## AMFR, Autocrine motility factor receptor in Canis lupus

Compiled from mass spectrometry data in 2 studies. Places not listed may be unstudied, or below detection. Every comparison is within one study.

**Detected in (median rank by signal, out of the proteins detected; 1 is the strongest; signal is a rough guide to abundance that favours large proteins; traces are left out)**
- endothelial colony-forming cells  no. 4800 of 7200 (1 study)

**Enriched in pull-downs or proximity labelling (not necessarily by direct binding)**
- anti-GFP pull-downs from MDCK-C7 cells expressing tagged human claudins or GFP | claudin 10b pull-down vs GFP alone | 5.6× (n=4)
- anti-GFP pull-downs from MDCK-C7 cells expressing tagged human claudins or GFP | claudin 11 pull-down vs GFP alone | 2.8× (n=4)
- anti-GFP pull-downs from MDCK-C7 cells expressing tagged human claudins or GFP | claudin 12 pull-down vs GFP alone | 3.5× (n=4)
- anti-GFP pull-downs from MDCK-C7 cells expressing tagged human claudins or GFP | claudin 15 pull-down vs GFP alone | 3× (n=4); this study has 2 more such comparisons